Title: Drosophila melanogaster Bin1 (Histone deacetylase complex subunit SAP18)

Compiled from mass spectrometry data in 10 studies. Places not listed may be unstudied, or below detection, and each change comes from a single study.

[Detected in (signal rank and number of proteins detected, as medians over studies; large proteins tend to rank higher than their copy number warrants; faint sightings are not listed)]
- head: rank 1400 of 5300 (3 studies, 650 to 2500)
- testis: rank 2700 of 5700 (1 study)
- larva: rank 2600 of 5000 (1 study)
- prepupa: rank 3300 of 6900 (1 study)

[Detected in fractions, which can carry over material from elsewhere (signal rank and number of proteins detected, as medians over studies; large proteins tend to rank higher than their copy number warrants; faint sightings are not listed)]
- embryo, nucleus: rank 280 of 3600 (1 study)
- embryo, nuclear matrix: rank 340 of 1300 (1 study)
- L2-4 cells, final pellet: rank 690 of 3300 (1 study)
- L2-4 cells, chromatin: rank 770 of 3400 (1 study)

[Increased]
- salm knockdown vs wild type, in indirect flight muscles of adult Drosophila melanogaster: 1.4× (n=2)

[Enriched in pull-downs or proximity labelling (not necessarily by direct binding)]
- UV crosslinked vs non-crosslinked, in oligo-dT polyA+ RNA pull-downs from Drosophila S2 cells: 98× (n=3)
- formaldehyde crosslinked vs non-crosslinked, in oligo-dT polyA+ RNA pull-downs from Drosophila S2 cells: 27× (n=3)

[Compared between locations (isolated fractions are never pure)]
- jump muscle vs flight muscle, in Drosophila melanogaster: 2× higher (n=2)